## Homer2 (Homer protein homolog 2), Mus musculus

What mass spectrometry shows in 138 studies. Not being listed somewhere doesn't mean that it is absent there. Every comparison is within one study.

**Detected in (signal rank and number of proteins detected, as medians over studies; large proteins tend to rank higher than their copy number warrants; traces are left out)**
- muscle-tendon junction; rank 740 of 3400 (1 study)
- thalamus; rank 1500 of 8800 (1 study)
- skeletal muscle; rank 1600 of 3700 (4 studies, 730 to 3000)
- pelvis; rank 2000 of 6100 (1 study)
- soleus muscle; rank 2000 of 4900 (4 studies, 1100 to 2200)
- cortical neurons; rank 2400 of 6600 (2 studies, 1900 to 2900)
- diaphragm; rank 2300 of 6100 (1 study)
- cerebral cortex; rank 2400 of 6500 (10 studies, middle half 2000 to 2700)
- prefrontal cortex; rank 2200 of 5600 (4 studies, 1700 to 2500)
- olfactory bulb; rank 1800 of 3600 (3 studies, 1700 to 2300)
- hippocampus; rank 2100 of 4800 (30 studies, middle half 1600 to 2500)
- right ventricle; rank 2200 of 4900 (3 studies, 2100 to 2700)
- cardiomyocytes; rank 2400 of 5800 (2 studies, 2100 to 2700)
- heart left ventricle; rank 2300 of 5000 (3 studies, 1500 to 3400)
- striatum; rank 3000 of 7800 (3 studies, 2300 to 5500)
- left ventricle; rank 2400 of 4900 (4 studies, 2100 to 3200)
- paw skin; rank 2800 of 6900 (2 studies, 2500 to 3100)
- frontal cortex; rank 2500 of 5400 (2 studies, 2500 to 2600)
- cultured hippocampal neurons; rank 2300 of 4400 (1 study)
- heart; rank 2300 of 4500 (11 studies, middle half 1800 to 3000)
- brain; rank 2800 of 6000 (24 studies, middle half 2100 to 3200)
- dentate gyrus; rank 2500 of 4700 (1 study)
- tendon; rank 2300 of 3600 (1 study)
- kidney; rank 4000 of 11000 (1 study)
- pancreas; rank 3400 of 7400 (2 studies, 3200 to 3600)
- femur; rank 3200 of 6200 (1 study)
- submandibular gland; rank 2600 of 3900 (1 study)
- hippocampal neurons; rank 4000 of 7300 (2 studies, 3700 to 4200)
- primary neurons; rank 4700 of 9200 (1 study)
- liver; rank 3900 of 6400 (17 studies, middle half 3200 to 4500)
- hypothalamus; rank 4200 of 7100 (3 studies, 2900 to 4800)
- hepatocytes; rank 4400 of 7100 (2 studies, 4300 to 4400)
- stomach; rank 5000 of 7700 (1 study)

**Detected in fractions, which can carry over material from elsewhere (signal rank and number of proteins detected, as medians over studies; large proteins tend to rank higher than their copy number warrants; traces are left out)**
- heart, decellularized extracellular matrix; rank 640 of 2600 (1 study)
- cerebral cortex, synaptosomes; rank 1100 of 8100 (1 study)
- hippocampus, synaptosomes; rank 1000 of 6400 (2 studies, 690 to 1400)
- cerebral cortex, synaptoneurosomes; rank 1500 of 8600 (1 study)
- heart left ventricle, soluble fraction; rank 1400 of 5500 (1 study)
- cerebral cortex, cytosol; rank 1900 of 8200 (1 study)
- hippocampus, cytosol; rank 1900 of 7800 (1 study)

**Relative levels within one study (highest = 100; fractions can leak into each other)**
- right ventricle 100, left ventricle 97, left atrium 19, right atrium 3
- hippocampus 100, cerebral cortex 96, cerebellum 40
- brain 100, liver 46, kidney 33
- paw skin 100, dorsal spinal cord 25, sciatic nerve 21, dorsal root ganglion 12
- septum 100, hippocampus 94, olfactory bulb 69, striatum 64, down to cerebellum 15

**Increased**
- brain of C57BL/6J mice | 4 weeks vs 1 week of age | 1.9× (n=9)
- brown adipose tissue of adult mice | germline Ucp1 knockout vs wild type | 1.8× (n=8)
- cultured primary mouse mast cells | IL-4 vs untreated | 1.7× (n=4)
- cultured primary mouse mast cells | IgE and IL-4 vs untreated | 2.1× (n=4)
- oocyte-like cells (mini-oocytes) induced in culture from mouse embryonic stem cells vs fully grown oocytes collected from ovaries of mice | 4F mini-oocytes (day 21) vs in vivo fully grown oocytes | 1.9× (n=3)
- oocytes isolated from mouse ovaries | postnatal day 15 vs day 10 | 3.9× (n=6)

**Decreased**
- mouse embryonic fibroblasts and early iPSC colonies during reprogramming with Yamanaka factors | CYLD-deficient vs wild-type, day 3 of reprogramming | 1.5× (n=3)
- mouse embryonic fibroblasts and early iPSC colonies during reprogramming with Yamanaka factors | CYLD-deficient vs wild-type, day 4 of reprogramming | 1.7× (n=3)
- liver of male C57BL/6 mice | CCl4 vs olive oil control | 1.4× (n=3)
- livers of adult female mice after 24 h fasting | hepatocyte Tsc1 knockout with RagA GTP vs wild type | 1.4× (n=4)
- liver of mice | advanced NASH (fibrotic) vs normal | 2× (n=8)
- liver of adult male CD2F1 mice | C26 tumour-bearing cachexia vs PBS control, both vehicle-treated | 1.7× (n=4)
- cultured primary mouse mast cells | IgE and IL-33 vs untreated | 1.5× (n=4)
- pancreas of mice | cerulein-induced acute pancreatitis vs sham | 1.9× (n=6)
- sorted male germ cells from mouse testis | zygotene vs leptotene spermatocytes | 2.8× (n=3)

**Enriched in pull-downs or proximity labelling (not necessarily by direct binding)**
- anti-PKA phospho-substrate (RRXS/T) pull-downs from wild-type mouse brain | PKA phospho-substrate antibody pull-down vs IgG control | quantified only in PKA substrate IP (n=4)
- streptavidin pull-downs of biotinylated proteins from mouse cortical neurons | Homer1 turboID vs cytosolic turboID | 18× (n=2)
- anti-HA pull-downs from immortalized mouse embryonic fibroblasts | LysoTag lysosome IP vs mock IP, VPS35 D620N | quantified only in D620N lysosome IP (n=6)
- biotinylated proteins captured from hippocampal CA1 pyramidal neurons of mice | PSD95 intrabody-TurboID vs control TurboID, wild-type mice, 1 month | 2.4× (n=4)
- biotinylated proteins captured from hippocampal CA1 of mice | PSD95-TurboID in stratum radiatum vs control TurboID | 3.3× (n=4)
- biotinylated proteins captured from hippocampal CA1 pyramidal neurons of mice | Homer1 intrabody-TurboID vs control TurboID | 27× (n=4)
- anti-PROX1 and control IgG chromatin pull-downs from crosslinked nuclear extracts of liver of adult C57BL/6N mice | PROX1 pull-down vs control IgG | 2.3× (n=4)
- streptavidin pull-downs of APEX2-biotinylated proteins from the substantia nigra pars compacta of adult mice with Anxa1-Cre-targeted dopamine neurons | Anxa1-Cre APEX2 pull-down vs Cre-negative control, Lrrk2 G2019S vehicle | quantified only in G2019S vehicle (n=3)

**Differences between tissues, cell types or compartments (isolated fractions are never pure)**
- Mus musculus synaptic membranes | cerebellum vs hippocampus, males | quantified only in hippocampus male (n=4)
- Mus musculus | cerebellum vs frontal cortex | 3.7× lower (n=8)
- Mus musculus | kidney vs brain | 3.1× lower (n=2)
- Mus musculus nuclear extract | kidney vs liver, ZT7 | quantified only in Liver ZT7 (n=3)
- heart tissue of mice | left atrium vs left ventricle | 5.2× lower (n=3)
- Mus musculus | liver vs brain | 2.2× lower (n=2)
- Mus musculus nuclear extract | lung vs liver, ZT7 | quantified only in Liver ZT7 (n=3)
- heart tissue of mice | right atrium vs right ventricle | 29× lower (n=3)
- soleus muscle of mice, dissected into parts | tendon vs central muscle | 4.1× lower (n=4)
- soleus muscle of mice, dissected into parts | tendon vs muscle-tendon junction | 3.5× lower (n=4)

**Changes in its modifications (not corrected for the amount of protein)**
- S156 phosphorylation (Q9QWW1): hippocampus of adult male C57BL/6N mice | pilocarpine-induced status epilepticus vs mock treatment, both 4 h after, diazepam given to both | 1.4× lower (n=4)
- S216 phosphorylation (Q9QWW1): hippocampus of adult male C57BL/6N mice | pilocarpine-induced status epilepticus vs mock treatment, both 24 h after, diazepam given to both | 2× higher (n=4)